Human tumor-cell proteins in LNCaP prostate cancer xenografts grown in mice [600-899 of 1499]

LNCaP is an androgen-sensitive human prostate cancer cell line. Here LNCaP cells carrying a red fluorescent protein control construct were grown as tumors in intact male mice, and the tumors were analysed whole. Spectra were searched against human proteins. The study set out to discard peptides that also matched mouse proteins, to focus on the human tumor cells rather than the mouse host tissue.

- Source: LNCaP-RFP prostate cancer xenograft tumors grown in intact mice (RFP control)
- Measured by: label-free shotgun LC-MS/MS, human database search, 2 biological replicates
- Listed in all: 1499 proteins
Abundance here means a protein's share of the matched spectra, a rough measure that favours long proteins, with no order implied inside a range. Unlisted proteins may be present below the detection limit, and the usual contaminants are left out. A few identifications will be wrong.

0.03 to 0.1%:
- ABHD10 (Palmitoyl-protein thioesterase ABHD10, mitochondrial)
- ACAA1 (3-ketoacyl-CoA thiolase, peroxisomal)
- ACP1 (Low molecular weight phosphotyrosine protein phosphatase)
- ACP3 (Prostatic acid phosphatase)
- ACTR2 (Actin-related protein 2)
- AIDA (Axin interactor, dorsalization-associated protein)
- AIMP1 (Aminoacyl tRNA synthase complex-interacting multifunctional protein 1)
- AK4 (Adenylate kinase 4, mitochondrial)
- ALYREF (THO complex subunit 4)
- ANK3 (Ankyrin-3)
- ANXA4 (Annexin A4)
- ARF5 (ADP-ribosylation factor 5)
- ARPC2 (Actin-related protein 2/3 complex subunit 2)
- ARPC3 (Actin-related protein 2/3 complex subunit 3)
- ATAD3A (ATPase family AAA domain-containing protein 3A)
- ATP1B1 (Sodium/potassium-transporting ATPase subunit beta-1)
- ATP6V1A (V-type proton ATPase catalytic subunit A)
- ATXN10 (Ataxin-10)
- BCLAF1 (Bcl-2-associated transcription factor 1)
- CACYBP (Calcyclin-binding protein)
- CALU (Calumenin)
- CAPNS1 (Calpain small subunit 1)
- CBR1 (Carbonyl reductase [NADPH] 1)
- CDC37 (Hsp90 co-chaperone Cdc37)
- CMPK1 (UMP-CMP kinase)
- COX17 (Cytochrome c oxidase copper chaperone)
- COX4I1 (Cytochrome c oxidase subunit 4 isoform 1, mitochondrial)
- CP (Ceruloplasmin)
- CSNK2A1 (Casein kinase II subunit alpha)
- CYB5R3 (NADH-cytochrome b5 reductase 3)
- CYC1 (Cytochrome c1, heme protein, mitochondrial)
- DBNL (Drebrin-like protein)
- DCTN1 (Dynactin subunit 1)
- DCTPP1 (dCTP pyrophosphatase 1)
- DDAH1 (N(G),N(G)-dimethylarginine dimethylaminohydrolase 1)
- DDOST (Dolichyl-diphosphooligosaccharide--protein glycosyltransferase 48 kDa subunit)
- ECI1 (Enoyl-CoA delta isomerase 1, mitochondrial)
- EIF2S3 (Eukaryotic translation initiation factor 2 subunit 3)
- EIF3D (Eukaryotic translation initiation factor 3 subunit D)
- EIF3F (Eukaryotic translation initiation factor 3 subunit F)
- EIF3H (Eukaryotic translation initiation factor 3 subunit H)
- ELOB (Elongin-B)
- ELOC (Elongin-C)
- ERGIC1 (Endoplasmic reticulum-Golgi intermediate compartment protein 1)
- ERP29 (Endoplasmic reticulum resident protein 29)
- ETF1 (Eukaryotic peptide chain release factor subunit 1)
- FKBP10 (Peptidyl-prolyl cis-trans isomerase FKBP10)
- FKBP5 (Peptidyl-prolyl cis-trans isomerase FKBP5)
- G3BP1 (Ras GTPase-activating protein-binding protein 1)
- GPX3 (Glutathione peroxidase 3)
- HACD3 (Very-long-chain (3R)-3-hydroxyacyl-CoA dehydratase 3)
- HEBP2 (Heme-binding protein 2)
- HNRNPDL (Heterogeneous nuclear ribonucleoprotein D-like)
- HNRNPUL2 (Heterogeneous nuclear ribonucleoprotein U-like protein 2)
- HSPG2 (Basement membrane-specific heparan sulfate proteoglycan core protein)
- HSPH1 (Heat shock protein 105 kDa)
- ITIH2 (Inter-alpha-trypsin inhibitor heavy chain H2)
- JPT1 (Jupiter microtubule associated homolog 1)
- LASP1 (LIM and SH3 domain protein 1)
- LIMA1 (LIM domain and actin-binding protein 1)
- LMNB2 (Lamin-B2)
- LRRC59 (Leucine-rich repeat-containing protein 59)
- LRRFIP1 (Leucine-rich repeat flightless-interacting protein 1)
- MAP1B (Microtubule-associated protein 1B)
- MBOAT7 (Membrane-bound acylglycerophosphatidylinositol O-acyltransferase MBOAT7)
- MPI (Mannose-6-phosphate isomerase)
- MTPN (Myotrophin)
- NAP1L4 (Nucleosome assembly protein 1-like 4)
- NDUFA5 (NADH dehydrogenase [ubiquinone] 1 alpha subcomplex subunit 5)
- NDUFAB1 (Acyl carrier protein, mitochondrial)
- NDUFS3 (NADH dehydrogenase [ubiquinone] iron-sulfur protein 3, mitochondrial)
- NIBAN2 (Protein Niban 2)
- NIT2 (Omega-amidase NIT2)
- NSFL1C (NSFL1 cofactor p47)
- PACSIN2 (Protein kinase C and casein kinase substrate in neurons protein 2)
- PDCD5 (Programmed cell death protein 5)
- PDHA1 (Pyruvate dehydrogenase E1 component subunit alpha, somatic form, mitochondrial)
- PDHB (Pyruvate dehydrogenase E1 component subunit beta, mitochondrial)
- PGRMC1 (Membrane-associated progesterone receptor component 1)
- PICALM (Phosphatidylinositol-binding clathrin assembly protein)
- PITPNA (Phosphatidylinositol transfer protein alpha isoform)
- PLAA (Phospholipase A-2-activating protein)
- PPIF (Peptidyl-prolyl cis-trans isomerase F, mitochondrial)
- PPP2CA (Serine/threonine-protein phosphatase 2A catalytic subunit alpha isoform)
- PREP (Prolyl endopeptidase)
- PRPS1 (Ribose-phosphate pyrophosphokinase 1)
- PSAP (Prosaposin)
- PSAT1 (Phosphoserine aminotransferase)
- PSMB4 (Proteasome subunit beta type-4)
- PSMB7 (Proteasome subunit beta type-7)
- PSMD10 (26S proteasome non-ATPase regulatory subunit 10)
- PSMD14 (26S proteasome non-ATPase regulatory subunit 14)
- PSMD4 (26S proteasome non-ATPase regulatory subunit 4)
- PTGR1 (Prostaglandin reductase 1)
- PTMA (Prothymosin alpha)
- PUF60 (Poly(U)-binding-splicing factor PUF60)
- PYCR1 (Pyrroline-5-carboxylate reductase 1, mitochondrial)
- RAC1 (Ras-related C3 botulinum toxin substrate 1)
- RBM14 (RNA-binding protein 14)
- RDX (Radixin)
- RNH1 (Ribonuclease inhibitor)
- RO60 (RNA-binding protein RO60)
- RPL11 (Large ribosomal subunit protein uL5)
- RPL18A (Large ribosomal subunit protein eL20)
- RPL22L1 (Ribosomal protein eL22-like)
- RPL23 (Large ribosomal subunit protein uL14)
- RPL24 (Large ribosomal subunit protein eL24)
- RPL32 (Large ribosomal subunit protein eL32)
- RPL35A (Large ribosomal subunit protein eL33)
- RPL37A (Large ribosomal subunit protein eL43)
- RPL38 (Large ribosomal subunit protein eL38)
- RPS20 (Small ribosomal subunit protein uS10)
- RPS24 (Small ribosomal subunit protein eS24)
- RTRAF (RNA transcription, translation and transport factor protein)
- SARG (Specifically androgen-regulated gene protein)
- SARS1 (Serine--tRNA ligase, cytoplasmic)
- SEC13 (Protein SEC13 homolog)
- SEC23B (Protein transport protein Sec23B)
- SEPTIN11 (Septin-11)
- SF3B2 (Splicing factor 3B subunit 2)
- SNRNP200 (U5 small nuclear ribonucleoprotein 200 kDa helicase)
- SNRNP70 (U1 small nuclear ribonucleoprotein 70 kDa)
- SNRPD1 (Small nuclear ribonucleoprotein Sm D1)
- SNU13 (NHP2-like protein 1)
- SNX1
- SNX2 (Sorting nexin-2)
- SPCS2 (Signal peptidase complex subunit 2)
- SRP68 (Signal recognition particle subunit SRP68)
- SRSF3 (Serine/arginine-rich splicing factor 3)
- SSR1 (Translocon-associated protein subunit alpha)
- ST13 (Hsc70-interacting protein)
- STOML2 (Stomatin-like protein 2, mitochondrial)
- TARDBP (TAR DNA-binding protein 43)
- TBCA (Tubulin-specific chaperone A)
- THRAP3 (Thyroid hormone receptor-associated protein 3)
- TMED10 (Transmembrane emp24 domain-containing protein 10)
- TMED2 (Transmembrane emp24 domain-containing protein 2)
- TMED9 (Transmembrane emp24 domain-containing protein 9)
- TMEM205 (Transmembrane protein 205)
- TMSB4X (Thymosin beta-4)
- TMT1A (Thiol S-methyltransferase TMT1A)
- TOMM70 (Mitochondrial import receptor subunit TOM70)
- TPD52 (Tumor protein D52)
- TPD52L2 (Tumor protein D54)
- TUBA4A (Tubulin alpha-4A chain)
- TXNDC17 (Thioredoxin domain-containing protein 17)
- TXNDC5 (Thioredoxin domain-containing protein 5)
- TXNRD2 (Thioredoxin reductase 2, mitochondrial)
- U2AF2 (Splicing factor U2AF 65 kDa subunit)
- UAP1 (UDP-N-acetylhexosamine pyrophosphorylase)
- UBQLN2 (Ubiquilin-2)
- UQCRB (Cytochrome b-c1 complex subunit 7)
- UQCRFS1 (Cytochrome b-c1 complex subunit Rieske, mitochondrial)

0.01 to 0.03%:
- ACADSB (Short/branched chain specific acyl-CoA dehydrogenase, mitochondrial)
- ADRM1 (Proteasomal ubiquitin receptor ADRM1)
- AK1 (Adenylate kinase isoenzyme 1)
- ALDH18A1 (Delta-1-pyrroline-5-carboxylate synthase)
- ALDH1A1 (Aldehyde dehydrogenase 1A1)
- ANXA11 (Annexin A11)
- AQP1 (Aquaporin-1)
- ARL6IP5 (PRA1 family protein 3)
- BAG6 (Large proline-rich protein BAG6)
- BLVRA (Biliverdin reductase A)
- CAMK2D (Calcium/calmodulin-dependent protein kinase type II subunit delta)
- CAPN1 (Calpain-1 catalytic subunit)
- CCAR2 (Cell cycle and apoptosis regulator protein 2)
- CD9 (CD9 antigen)
- CDH1 (Cadherin-1)
- CDK9 (Cyclin-dependent kinase 9)
- CDV3 (Protein CDV3 homolog)
- CHMP4B (Charged multivesicular body protein 4b)
- CISD1 (CDGSH iron-sulfur domain-containing protein 1)
- COG8 (Conserved oligomeric Golgi complex subunit 8)
- COL6A2 (Collagen alpha-2(VI) chain)
- COPE (Coatomer subunit epsilon)
- COX6B1 (Cytochrome c oxidase subunit 6B1)
- CPT2 (Carnitine O-palmitoyltransferase 2, mitochondrial)
- CSDE1 (Cold shock domain-containing protein E1)
- CSNK1A1 (Casein kinase I isoform alpha)
- CSTB (Cystatin-B)
- CTSB (Cathepsin B)
- DDX5 (Probable ATP-dependent RNA helicase DDX5)
- DLAT (Dihydrolipoyllysine-residue acetyltransferase component of pyruvate dehydrogenase complex, mitochondrial)
- DNAJA2 (DnaJ homolog subfamily A member 2)
- DNM2 (Dynamin-2)
- DPP3 (Dipeptidyl peptidase 3)
- DYNC1LI2 (Cytoplasmic dynein 1 light intermediate chain 2)
- EIF2S2 (Eukaryotic translation initiation factor 2 subunit 2)
- EIF3E (Eukaryotic translation initiation factor 3 subunit E)
- EIF5 (Eukaryotic translation initiation factor 5)
- ENDOD1 (Endonuclease domain-containing 1 protein)
- EPB41 (Protein 4.1)
- EPCAM (Epithelial cell adhesion molecule)
- F13A1 (Coagulation factor XIII A chain)
- FAM120A (Constitutive coactivator of PPAR-gamma-like protein 1)
- FARSA (Phenylalanine--tRNA ligase alpha subunit)
- FEN1 (Flap endonuclease 1)
- FKBP15 (FK506-binding protein 15)
- GARS1 (Glycine--tRNA ligase)
- GBF1 (Golgi-specific brefeldin A-resistance guanine nucleotide exchange factor 1)
- GCSH (Glycine cleavage system H protein, mitochondrial)
- GNAI2 (Guanine nucleotide-binding protein G(i) subunit alpha-2)
- GOLPH3L (Golgi phosphoprotein 3-like)
- GPS1 (COP9 signalosome complex subunit 1)
- GPX1 (Glutathione peroxidase 1)
- GRPEL1 (GrpE protein homolog 1, mitochondrial)
- H2BC17 (Histone H2B type 1-O)
- H3C15 (Histone H3.2)
- HARS1 (Histidine--tRNA ligase, cytoplasmic)
- HDAC2 (Histone deacetylase 2)
- HEBP1 (Heme-binding protein 1)
- HINT1 (Adenosine 5'-monophosphoramidase HINT1)
- HMGN1 (Non-histone chromosomal protein HMG-14)
- HNRNPR (Heterogeneous nuclear ribonucleoprotein R)
- HPRT1 (Hypoxanthine-guanine phosphoribosyltransferase)
- HYDIN (Hydrocephalus-inducing protein homolog)
- IARS2 (Isoleucine--tRNA ligase, mitochondrial)
- IDH3A (Isocitrate dehydrogenase [NAD] subunit alpha, mitochondrial)
- IGF2R (Cation-independent mannose-6-phosphate receptor)
- IMPA1 (Inositol monophosphatase 1)
- IMPDH2 (Inosine-5'-monophosphate dehydrogenase 2)
- IVD (Isovaleryl-CoA dehydrogenase, mitochondrial)
- KMT2D (Histone-lysine N-methyltransferase 2D)
- LARS1 (Leucine--tRNA ligase, cytoplasmic)
- LETM1 (Mitochondrial proton/calcium exchanger protein)
- LGMN (Legumain)
- LMAN2 (Vesicular integral-membrane protein VIP36)
- LPP (Lipoma-preferred partner)
- LTA4H (Leukotriene A-4 hydrolase)
- LUC7L2 (Putative RNA-binding protein Luc7-like 2)
- MAP4K4 (Mitogen-activated protein kinase kinase kinase kinase 4)
- MIDEAS (Mitotic deacetylase-associated SANT domain protein)
- MPP1 (55 kDa erythrocyte membrane protein)
- MRPL12 (Large ribosomal subunit protein bL12m)
- MYH14 (Myosin-14)
- NADK2 (NAD kinase 2, mitochondrial)
- NAPA (Alpha-soluble NSF attachment protein)
- NASP (Nuclear autoantigenic sperm protein)
- NDUFA8 (NADH dehydrogenase [ubiquinone] 1 alpha subcomplex subunit 8)
- NHERF1 (Na(+)/H(+) exchange regulatory cofactor NHE-RF1)
- NOP2 (28S rRNA (cytosine(4447)-C(5))-methyltransferase)
- NUCKS1 (Nuclear ubiquitous casein and cyclin-dependent kinase substrate 1)
- OXSR1 (Serine/threonine-protein kinase OSR1)
- PDAP1 (28 kDa heat- and acid-stable phosphoprotein)
- PDCD4 (Programmed cell death protein 4)
- PDCD6 (Programmed cell death protein 6)
- PKIB (cAMP-dependent protein kinase inhibitor beta)
- PPM1G (Protein phosphatase 1G)
- PPP1CA (Serine/threonine-protein phosphatase PP1-alpha catalytic subunit)
- PRKAR2A (cAMP-dependent protein kinase type II-alpha regulatory subunit)
- PRPF6 (Pre-mRNA-processing factor 6)
- PSMB1 (Proteasome subunit beta type-1)
- PSME3 (Proteasome activator complex subunit 3)
- RAB10 (Ras-related protein Rab-10)
- RAB11B (Ras-related protein Rab-11B)
- RAB18 (Ras-related protein Rab-18)
- RAB2A (Ras-related protein Rab-2A)
- RAB3D (Ras-related protein Rab-3D)
- RAB8A (Ras-related protein Rab-8A)
- RAB8B (Ras-related protein Rab-8B)
- RALA (Ras-related protein Ral-A)
- RBBP4 (Histone-binding protein RBBP4)
- RPL13AP3 (Putative ribosomal protein uL13-like)
- RPL19 (Large ribosomal subunit protein eL19)
- RPL26 (Large ribosomal subunit protein uL24)
- RPL34 (Large ribosomal subunit protein eL34)
- RPS13 (Small ribosomal subunit protein uS15)
- RPS25 (Small ribosomal subunit protein eS25)
- RTN1 (Reticulon-1)
- SEC23A (Protein transport protein Sec23A)
- SEC24C (Protein transport protein Sec24C)
- SEC61A1 (Protein transport protein Sec61 subunit alpha isoform 1)
- SHC1
- SLC4A1 (Band 3 anion transport protein)
- SMARCA4 (SWI/SNF-related matrix-associated actin-dependent regulator of chromatin subfamily A member 4)
- SNRPD2 (Small nuclear ribonucleoprotein Sm D2)
- SRP19 (Signal recognition particle 19 kDa protein)
- SRRT (Serrate RNA effector molecule homolog)
- SRSF9 (Serine/arginine-rich splicing factor 9)
- STEAP2 (Metalloreductase STEAP2)
- STRAP (Serine-threonine kinase receptor-associated protein)
- STT3A (Dolichyl-diphosphooligosaccharide--protein glycosyltransferase subunit STT3A)
- TAF15 (TATA-binding protein-associated factor 2N)
- TFG (Protein TFG)
- TGOLN2 (Trans-Golgi network integral membrane protein 2)
- TMED3 (Transmembrane emp24 domain-containing protein 3)
- TMED7 (Transmembrane emp24 domain-containing protein 7)
- TMEM165 (Putative divalent cation/proton antiporter TMEM165)
- TOP1 (DNA topoisomerase 1)
- TSN (Translin)
- TUBA1A (Tubulin alpha-1A chain)
- TUBB6 (Tubulin beta-6 chain)
- U2AF1 (Splicing factor U2AF 35 kDa subunit)
- UBE2V2 (Ubiquitin-conjugating enzyme E2 variant 2)
- UCHL5 (Ubiquitin carboxyl-terminal hydrolase isozyme L5)
- WARS1 (Tryptophan--tRNA ligase, cytoplasmic)
- XPO1 (Exportin-1)
- XRN2 (5'-3' exoribonuclease 2)
- ZC3HAV1 (Zinc finger CCCH-type antiviral protein 1)
- ZMYND8 (MYND-type zinc finger-containing chromatin reader ZMYND8)